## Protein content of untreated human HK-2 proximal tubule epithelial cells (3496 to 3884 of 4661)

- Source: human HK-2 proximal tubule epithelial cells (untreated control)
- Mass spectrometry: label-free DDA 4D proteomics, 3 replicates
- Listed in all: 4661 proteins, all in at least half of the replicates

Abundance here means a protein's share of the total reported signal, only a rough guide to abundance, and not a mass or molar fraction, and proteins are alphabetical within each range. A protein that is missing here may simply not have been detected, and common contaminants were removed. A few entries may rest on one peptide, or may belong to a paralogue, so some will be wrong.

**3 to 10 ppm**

| symbol | name |
| --- | --- |
| AACS | Acetoacetyl-CoA synthetase |
| AAK1 | AP2-associated protein kinase 1 |
| AAMDC | Mth938 domain-containing protein |
| AAMP | Angio-associated migratory cell protein |
| ABCB10 | ATP-binding cassette sub-family B member 10, mitochondrial |
| ABCB11 | Bile salt export pump |
| ABI2 | Abl interactor 2 |
| ALG10 | Dol-P-Glc:Glc(2)Man(9)GlcNAc(2)-PP-Dol alpha-1,2-glucosyltransferase |
| ALG13 | UDP-N-acetylglucosamine transferase subunit ALG13 |
| AMFR | E3 ubiquitin-protein ligase AMFR |
| AMPD2 | AMP deaminase 2 |
| ANKRD52 | Serine/threonine-protein phosphatase 6 regulatory ankyrin repeat subunit C |
| ANO10 | Anoctamin-10 |
| AP3D1 | AP-3 complex subunit delta-1 |
| APPL1 | DCC-interacting protein 13-alpha |
| ARFGAP2 | ADP-ribosylation factor GTPase-activating protein 2 |
| ARFGEF1 | Brefeldin A-inhibited guanine nucleotide-exchange protein 1 |
| ARHGAP17 | Rho GTPase-activating protein 17 |
| ARID1B | AT-rich interactive domain-containing protein 1B |
| ARSL | Arylsulfatase L |
| ATAD2 | ATPase family AAA domain-containing protein 2 |
| AURKA | Aurora kinase A |
| BCAM | Basal cell adhesion molecule |
| BOD1L1 | Biorientation of chromosomes in cell division protein 1-like 1 |
| CACNA2D1 | Voltage-dependent calcium channel subunit alpha-2/delta-1 |
| CANT1 | Soluble calcium-activated nucleotidase 1 |
| CAP2 | Adenylyl cyclase-associated protein 2 |
| CCDC51 | Mitochondrial potassium channel |
| CCDC54 | Coiled-coil domain-containing protein 54 |
| CCNT1 | Cyclin-T1 |
| CCNYL1 | Cyclin-Y-like protein 1 |
| CD151 | CD151 antigen |
| CDCP1 | CUB domain-containing protein 1 |
| CDH10 | Cadherin-10 |
| CDH9 | Cadherin-9 |
| CDK7 | Cyclin-dependent kinase 7 |
| CDKN2AIPNL | CDKN2AIP N-terminal-like protein |
| CEP43 | Centrosomal protein 43 |
| CHAMP1 | Chromosome alignment-maintaining phosphoprotein 1 |
| CIZ1 | Cip1-interacting zinc finger protein |
| COIL | Coilin |
| COL6A1 | Collagen alpha-1(VI) chain |
| COL7A1 | Collagen alpha-1(VII) chain |
| CPNE5 | Copine-5 |
| CPNE9 | Copine-9 |
| CRELD2 | Protein disulfide isomerase CRELD2 |
| CSNK1A1 | Casein kinase I isoform alpha |
| CUL1 | Cullin-1 |
| CUL2 | Cullin-2 |
| CUX1 | cut like homeobox 1 |
| CWC22 | Pre-mRNA-splicing factor CWC22 homolog |
| CYFIP2 | Cytoplasmic FMR1-interacting protein 2 |
| DAPK3 | Death-associated protein kinase 3 |
| DDI2 | Protein DDI1 homolog 2 |
| DDX20 | Probable ATP-dependent RNA helicase DDX20 |
| DDX52 | Probable ATP-dependent RNA helicase DDX52 |
| DGUOK | Deoxyguanosine kinase, mitochondrial |
| DHTKD1 | 2-oxoadipate dehydrogenase complex component E1 |
| DHX38 | Pre-mRNA-splicing factor ATP-dependent RNA helicase PRP16 |
| DIPK2A | Divergent protein kinase domain 2A |
| DLG2 | Disks large homolog 2 |
| DMAC2 | Distal membrane-arm assembly complex protein 2 |
| DNAJB2 | DnaJ homolog subfamily B member 2 |
| DNAJC2 | DnaJ homolog subfamily C member 2 |
| DPYSL5 | Dihydropyrimidinase-related protein 5 |
| DRAM2 | DNA damage-regulated autophagy modulator protein 2 |
| EIF2B2 | Translation initiation factor eIF2B subunit beta |
| ELP3 | Elongator complex protein 3 |
| EMP3 | Epithelial membrane protein 3 |
| ERCC3 | General transcription and DNA repair factor IIH helicase/translocase subunit XPB |
| ERLEC1 | Endoplasmic reticulum lectin 1 |
| EZH2 | Histone-lysine N-methyltransferase EZH2 |
| FADD | FAS-associated death domain protein |
| FAM91A1 | Protein FAM91A1 |
| FAR1 | Fatty acyl-CoA reductase 1 |
| FOSL1 | Fos-related antigen 1 |
| FRYL | Protein furry homolog-like |
| FUNDC2 | FUN14 domain-containing protein 2 |
| FYTTD1 | UAP56-interacting factor |
| GALNT10 | Polypeptide N-acetylgalactosaminyltransferase 10 |
| GBE1 | 1,4-alpha-glucan-branching enzyme |
| GBF1 | Golgi-specific brefeldin A-resistance guanine nucleotide exchange factor 1 |
| GCDH | Glutaryl-CoA dehydrogenase, mitochondrial |
| GLE1 | mRNA export factor GLE1 |
| GLTP | Glycolipid transfer protein |
| GNPAT | Dihydroxyacetone phosphate acyltransferase |
| GOLGA7 | Golgin subfamily A member 7 |
| GOPC | Golgi-associated PDZ and coiled-coil motif-containing protein |
| GORAB | RAB6-interacting golgin |
| GPC6 | Glypican-6 |
| GSDME | Gasdermin-E |
| GSK3B | Glycogen synthase kinase-3 beta |
| GTF2F2 | General transcription factor IIF subunit 2 |
| GTF2H1 | General transcription factor IIH subunit 1 |
| GTF3C2 | General transcription factor 3C polypeptide 2 |
| GTF3C3 | General transcription factor 3C polypeptide 3 |
| HAX1 | HCLS1-associated protein X-1 |
| HEXA | Beta-hexosaminidase subunit alpha |
| HIP1 | Huntingtin-interacting protein 1 |
| IFIH1 | Interferon-induced helicase C domain-containing protein 1 |
| IGSF3 | Immunoglobulin superfamily member 3 |
| IGSF8 | Immunoglobulin superfamily member 8 |
| IL6ST | Interleukin-6 receptor subunit beta |
| ING2 | Inhibitor of growth protein 2 |
| INTS5 | Integrator complex subunit 5 |
| ITFG1 | T-cell immunomodulatory protein |
| ITGA1 | Integrin alpha-1 |
| KANK1 | KN motif and ankyrin repeat domain-containing protein 1 |
| KDM3B | Lysine-specific demethylase 3B |
| KIAA2013 | Uncharacterized protein KIAA2013 |
| KIF20A | Kinesin-like protein KIF20A |
| KPNA5 | Importin subunit alpha-6 |
| L3HYPDH | Trans-3-hydroxy-L-proline dehydratase |
| LANCL2 | LanC-like protein 2 |
| LCLAT1 | Lysocardiolipin acyltransferase 1 |
| LIMD2 | LIM domain-containing protein 2 |
| LRRC8A | Volume-regulated anion channel subunit LRRC8A |
| MAN2B1 | Lysosomal alpha-mannosidase |
| MAP1S | Microtubule-associated protein 1S |
| MAP7D3 | MAP7 domain-containing protein 3 |
| MAU2 | MAU2 chromatid cohesion factor homolog |
| MDN1 | Midasin |
| MECP2 | Methyl-CpG-binding protein 2 |
| MED31 | Mediator of RNA polymerase II transcription subunit 31 |
| METTL1 | tRNA (guanine-N(7)-)-methyltransferase |
| MRM3 | rRNA methyltransferase 3, mitochondrial |
| MRPS18A | Large ribosomal subunit protein mL66 |
| MT1G | Metallothionein-1G |
| NCAPH | Condensin complex subunit 2 |
| NCS1 | Neuronal calcium sensor 1 |
| NFIC | Nuclear factor 1 C-type |
| NIPBL | Nipped-B-like protein |
| NKTR | NK-tumor recognition protein |
| NLRC3 | NLR family CARD domain-containing protein 3 |
| NME3 | Nucleoside diphosphate kinase 3 |
| NMNAT1 | Nicotinamide/nicotinic acid mononucleotide adenylyltransferase 1 |
| NOA1 | Nitric oxide-associated protein 1 |
| NRP1 | Neuropilin-1 |
| NSMCE4A | Non-structural maintenance of chromosomes element 4 homolog A |
| NUBPL | Iron-sulfur cluster transfer protein NUBPL |
| NUDT16L1 | Tudor-interacting repair regulator protein |
| NXN | Nucleoredoxin |
| NXT1 | NTF2-related export protein 1 |
| OGFOD1 | Prolyl 3-hydroxylase OGFOD1 |
| ORC2 | Origin recognition complex subunit 2 |
| ORC3 | Origin recognition complex subunit 3 |
| PABPC4L | Polyadenylate-binding protein 4-like |
| PAG1 | Phosphoprotein associated with glycosphingolipid-enriched microdomains 1 |
| PALS1 | Protein PALS1 |
| PAPOLA | Poly(A) polymerase alpha |
| PCCA | Propionyl-CoA carboxylase alpha chain, mitochondrial |
| PCCB | Propionyl-CoA carboxylase beta chain, mitochondrial |
| PDE12 | 2',5'-phosphodiesterase 12 |
| PEX3 | Peroxisomal biogenesis factor 3 |
| PIGT | GPI-anchor transamidase component PIGT |
| PLA2G15 | Lysosomal phospholipase A and acyltransferase |
| PLPP1 | Phospholipid phosphatase 1 |
| PNPLA6 | Patatin-like phospholipase domain-containing protein 6 |
| POMK | Protein O-mannose kinase |
| PPAN-P2RY11 | PPAN-P2RY11 readthrough |
| PPDPF | Pancreatic progenitor cell differentiation and proliferation factor |
| PPOX | Protoporphyrinogen oxidase |
| PPP1R2 | Protein phosphatase inhibitor 2 |
| PPP2R5D | Serine/threonine-protein phosphatase 2A 56 kDa regulatory subunit delta isoform |
| PPP5C | Serine/threonine-protein phosphatase 5 |
| PPWD1 | Peptidylprolyl isomerase domain and WD repeat-containing protein 1 |
| PRIM2 | DNA primase large subunit |
| PRKAR2B | cAMP-dependent protein kinase type II-beta regulatory subunit |
| PSME3IP1 | PSME3-interacting protein |
| PSMG4 | Proteasome assembly chaperone 4 |
| PUS1 | Pseudouridylate synthase 1 homolog |
| QRSL1 | Glutamyl-tRNA(Gln) amidotransferase subunit A, mitochondrial |
| QTRT2 | Queuine tRNA-ribosyltransferase accessory subunit 2 |
| RARS2 | Probable arginine--tRNA ligase, mitochondrial |
| RASAL2 | Ras GTPase-activating protein nGAP |
| RBM34 | RNA-binding protein 34 |
| RBMS2 | RNA-binding motif, single-stranded-interacting protein 2 |
| RBMS3 | RNA-binding motif, single-stranded-interacting protein 3 |
| RDH14 | Retinol dehydrogenase 14 |
| RFC1 | Replication factor C subunit 1 |
| RGPD5 | RANBP2-like and GRIP domain-containing protein 5/6 |
| RGPD8 | RANBP2-like and GRIP domain-containing protein 8 |
| RIC8A | Chaperone Ric-8A |
| RINT1 | RAD50-interacting protein 1 |
| RIOX2 | Ribosomal oxygenase 2 |
| RMC1 | Regulator of MON1-CCZ1 complex |
| RMDN1 | Regulator of microtubule dynamics protein 1 |
| RND3 | Rho-related GTP-binding protein RhoE |
| RNF20 | E3 ubiquitin-protein ligase BRE1A |
| RPP40 | Ribonuclease P protein subunit p40 |
| RPRD2 | Regulation of nuclear pre-mRNA domain-containing protein 2 |
| RTKN | Rhotekin |
| RUFY1 | RUN and FYVE domain-containing protein 1 |
| SALL1 | Sal-like protein 1 |
| SAP30BP | SAP30-binding protein |
| SEC16A | Protein transport protein Sec16A |
| SERPINE2 | Glia-derived nexin |
| SETD3 | Actin-histidine N-methyltransferase |
| SETD7 | Histone-lysine N-methyltransferase SETD7 |
| SIL1 | Nucleotide exchange factor SIL1 |
| SLC25A32 | Solute carrier family 25 member 32 |
| SLC30A5 | Proton-coupled zinc antiporter SLC30A5 |
| SLC30A6 | Zinc transporter 6 |
| SLC34A3 | Sodium-dependent phosphate transport protein 2C |
| SLC44A1 | Choline transporter-like protein 1 |
| SLCO2A1 | Solute carrier organic anion transporter family member 2A1 |
| SMARCA1 | SWI/SNF-related matrix-associated actin-dependent regulator of chromatin subfamily A member 1 |
| SNIP1 | Smad nuclear-interacting protein 1 |
| SORT1 | Sortilin |
| SPAG9 | C-Jun-amino-terminal kinase-interacting protein 4 |
| SPG21 | Maspardin |
| SRSF12 | Serine/arginine-rich splicing factor 12 |
| STAT6 | Signal transducer and activator of transcription 6 |
| STX2 | Syntaxin-2 |
| SUDS3 | Sin3 histone deacetylase corepressor complex component SDS3 |
| SUPT7L | STAGA complex 65 subunit gamma |
| SURF1 | Surfeit locus protein 1 |
| TALDO1 | Transaldolase |
| TAMM41 | Phosphatidate cytidylyltransferase, mitochondrial |
| TARS3 | Threonine--tRNA ligase 2, cytoplasmic |
| TBC1D10A | TBC1 domain family member 10A |
| TFAP2E | Transcription factor AP-2-epsilon |
| TGOLN2 | Trans-Golgi network integral membrane protein 2 |
| TIMM29 | Mitochondrial import inner membrane translocase subunit Tim29 |
| TM4SF18 | Transmembrane 4 L6 family member 18 |
| TMEM120A | Transmembrane protein 120A |
| TMEM164 | Transmembrane protein 164 |
| TMEM192 | Transmembrane protein 192 |
| TMEM199 | transmembrane protein 199 |
| TMF1 | TATA element modulatory factor |
| TMX2 | Thioredoxin-related transmembrane protein 2 |
| TNIK | TRAF2 and NCK-interacting protein kinase |
| TOE1 | Target of EGR1 protein 1 |
| TOR2A | torsin family 2 member A |
| TOR3A | Torsin-3A |
| TRAF2 | TNF receptor-associated factor 2 |
| TRIAP1 | TP53-regulated inhibitor of apoptosis 1 |
| TYSND1 | Peroxisomal leader peptide-processing protease |
| UBE2E2 | Ubiquitin-conjugating enzyme E2 E2 |
| UBR5 | E3 ubiquitin-protein ligase UBR5 |
| ULBP2 | UL16-binding protein 2 |
| ULBP3 | UL16-binding protein 3 |
| UNC45A | Protein unc-45 homolog A |
| UQCC1 | Ubiquinol-cytochrome c reductase complex assembly factor 1 |
| URB1 | Nucleolar pre-ribosomal-associated protein 1 |
| VASN | Vasorin |
| VLDLR | Very low-density lipoprotein receptor |
| VPS45 | Vacuolar protein sorting-associated protein 45 |
| VWA8 | von Willebrand factor A domain-containing protein 8 |
| WASHC2A | WASH complex subunit 2A |
| WASHC2C | WASH complex subunit 2C |
| WDR55 | WD repeat-containing protein 55 |
| WDR74 | WD repeat-containing protein 74 |
| WRNIP1 | ATPase WRNIP1 |
| WWP2 | NEDD4-like E3 ubiquitin-protein ligase WWP2 |
| WWTR1 | WW domain-containing transcription regulator protein 1 |
| XRCC1 | DNA repair protein XRCC1 |
| ZMYND8 | MYND-type zinc finger-containing chromatin reader ZMYND8 |
| ZNF280C | Zinc finger protein 280C |

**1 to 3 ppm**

| symbol | description |
| --- | --- |
| ABCF3 | ATP-binding cassette sub-family F member 3 |
| ADSS1 | Adenylosuccinate synthetase isozyme 1 |
| AGO2 | Protein argonaute-2 |
| ALG6 | Dolichyl pyrophosphate Man9GlcNAc2 alpha-1,3-glucosyltransferase |
| ALG9 | Alpha-1,2-mannosyltransferase ALG9 |
| ANKRD13A | Ankyrin repeat domain-containing protein 13A |
| AP1S1 | AP-1 complex subunit sigma-1A |
| AP3B1 | AP-3 complex subunit beta-1 |
| ASRGL1 | Isoaspartyl peptidase/L-asparaginase |
| ATF7 | Cyclic AMP-dependent transcription factor ATF-7 |
| ATP6V1E2 | V-type proton ATPase subunit E 2 |
| B4GALT4 | Beta-1,4-galactosyltransferase 4 |
| B4GALT7 | Beta-1,4-galactosyltransferase 7 |
| B4GAT1 | Beta-1,4-glucuronyltransferase 1 |
| BAZ1A | Bromodomain adjacent to zinc finger domain protein 1A |
| BICD2 | Protein bicaudal D homolog 2 |
| BZW2 | eIF5-mimic protein 1 |
| CAMK2A | Calcium/calmodulin-dependent protein kinase type II subunit alpha |
| CAMK2B | Calcium/calmodulin-dependent protein kinase type II subunit beta |
| CAMK2D | Calcium/calmodulin-dependent protein kinase type II subunit delta |
| CARMIL1 | F-actin-uncapping protein LRRC16A |
| CCNB1 | G2/mitotic-specific cyclin-B1 |
| CDYL | Chromodomain Y-like protein |
| CEMIP2 | Cell surface hyaluronidase CEMIP2 |
| CLIP1 | CAP-Gly domain-containing linker protein 1 |
| CLSTN1 | Calsyntenin-1 |
| COMMD3 | COMM domain-containing protein 3 |
| COMMD8 | COMM domain-containing protein 8 |
| COPS7B | COP9 signalosome complex subunit 7b |
| CPNE2 | Copine-2 |
| CWF19L1 | CWF19-like protein 1 |
| DAPK2 | Death-associated protein kinase 2 |
| DDA1 | DET1- and DDB1-associated protein 1 |
| DDX28 | Probable ATP-dependent RNA helicase DDX28 |
| DHX37 | Probable ATP-dependent RNA helicase DHX37 |
| DRG2 | Developmentally-regulated GTP-binding protein 2 |
| DSP | Desmoplakin |
| EIF1AD | Probable RNA-binding protein EIF1AD |
| EIF2B4 | Translation initiation factor eIF2B subunit delta |
| ELFN1 | Protein ELFN1 |
| ELOVL1 | Very long chain fatty acid elongase 1 |
| ENDOG | Endonuclease G, mitochondrial |
| EXOSC10 | Exosome complex component 10 |
| EXOSC5 | Exosome complex component RRP46 |
| FAM20B | Glycosaminoglycan xylosylkinase |
| FBXO7 | F-box only protein 7 |
| FMNL2 | Formin-like protein 2 |
| GCC2 | GRIP and coiled-coil domain-containing protein 2 |
| GIGYF2 | GRB10-interacting GYF protein 2 |
| GIPC3 | PDZ domain-containing protein GIPC3 |
| GLA | Alpha-galactosidase A |
| GORASP1 | Golgi reassembly-stacking protein 1 |
| GSK3A | Glycogen synthase kinase-3 alpha |
| GTF2E2 | Transcription initiation factor IIE subunit beta |
| GXYLT1 | Glucoside xylosyltransferase 1 |
| HACL1 | 2-hydroxyacyl-CoA lyase 1 |
| HEBP2 | Heme-binding protein 2 |
| HELLS | Lymphoid-specific helicase |
| HYI | Putative hydroxypyruvate isomerase |
| IRF2BPL | Probable E3 ubiquitin-protein ligase IRF2BPL |
| KCNMA1 | Calcium-activated potassium channel subunit alpha-1 |
| KIF21A | Kinesin-like protein KIF21A |
| KIF4B | Chromosome-associated kinesin KIF4B |
| LGMN | Legumain |
| MAP7D1 | MAP7 domain-containing protein 1 |
| MAPK14 | Mitogen-activated protein kinase 14 |
| MAT2B | Methionine adenosyltransferase 2 subunit beta |
| MED23 | Mediator of RNA polymerase II transcription subunit 23 |
| MFN1 | Mitofusin-1 |
| NAA25 | N-alpha-acetyltransferase 25, NatB auxiliary subunit |
| NELFE | Negative elongation factor E |
| NHERF2 | Na(+)/H(+) exchange regulatory cofactor NHE-RF2 |
| NOTCH2 | Neurogenic locus notch homolog protein 2 |
| OGFRL1 | Opioid growth factor receptor-like protein 1 |
| OS9 | Protein OS-9 |
| OSTM1 | Osteopetrosis-associated transmembrane protein 1 |
| PACC1 | Proton-activated chloride channel |
| PBK | Lymphokine-activated killer T-cell-originated protein kinase |
| PELO | Protein pelota homolog |
| PHLDA1 | Pleckstrin homology-like domain family A member 1 |
| PI4KA | Phosphatidylinositol 4-kinase alpha |
| PLEKHA1 | Pleckstrin homology domain-containing family A member 1 |
| PPP6C | Serine/threonine-protein phosphatase 6 catalytic subunit |
| PRTFDC1 | Phosphoribosyltransferase domain-containing protein 1 |
| PURA | Transcriptional activator protein Pur-alpha |
| PYGM | Glycogen phosphorylase, muscle form |
| RAB4B | Ras-related protein Rab-4B |
| RABGGTB | Geranylgeranyl transferase type-2 subunit beta |
| RBM19 | Probable RNA-binding protein 19 |
| RFT1 | Man(5)GlcNAc(2)-PP-dolichol translocation protein RFT1 |
| RHBDD2 | Rhomboid domain-containing protein 2 |
| RMND1 | Required for meiotic nuclear division protein 1 homolog |
| ROR1 | Inactive tyrosine-protein kinase transmembrane receptor ROR1 |
| RPAP3 | RNA polymerase II-associated protein 3 |
| RSF1 | Remodeling and spacing factor 1 |
| RTF2 | Replication termination factor 2 |
| SCARF1 | Scavenger receptor class F member 1 |
| SHCBP1 | SHC SH2 domain-binding protein 1 |
| SLAIN2 | SLAIN motif-containing protein 2 |
| SLC25A17 | Peroxisomal membrane protein PMP34 |
| SLU7 | Pre-mRNA-splicing factor SLU7 |
| SMAD3 | Mothers against decapentaplegic homolog 3 |
| SMARCA2 | SWI/SNF-related matrix-associated actin-dependent regulator of chromatin subfamily A member 2 |
| SMARCD3 | SWI/SNF-related matrix-associated actin-dependent regulator of chromatin subfamily D member 3 |
| SP3 | Transcription factor Sp3 |
| SPG7 | Mitochondrial inner membrane m-AAA protease component paraplegin |
| SSH3 | Protein phosphatase Slingshot homolog 3 |
| STAG1 | Cohesin subunit SA-1 |
| STX10 | Syntaxin-10 |
| SUGP2 | SURP and G-patch domain-containing protein 2 |
| TBC1D15 | TBC1 domain family member 15 |
| TBL1Y | F-box-like/WD repeat-containing protein TBL1Y |
| TMEM106B | Transmembrane protein 106B |
| TOM1L2 | TOM1-like protein 2 |
| TRAM2 | Translocating chain-associated membrane protein 2 |
| TRIM4 | E3 ubiquitin-protein ligase TRIM4 |
| TRIP4 | Activating signal cointegrator 1 |
| TRMT61B | tRNA (adenine(58)-N(1))-methyltransferase, mitochondrial |
| TSG101 | Tumor susceptibility gene 101 protein |
| TSR2 | Pre-rRNA-processing protein TSR2 homolog |
| TXNDC15 | Thioredoxin domain-containing protein 15 |
| UBAP2 | Ubiquitin-associated protein 2 |
| VPS25 | Vacuolar protein-sorting-associated protein 25 |
| WAPL | Wings apart-like protein homolog |
| XPO4 | Exportin-4 |
| YIPF3 | Protein YIPF3 |
| ZBTB7A | Zinc finger and BTB domain-containing protein 7A |
| ZC3H18 | Zinc finger CCCH domain-containing protein 18 |
| ZC3H4 | Zinc finger CCCH domain-containing protein 4 |
| ZDHHC5 | Palmitoyltransferase ZDHHC5 |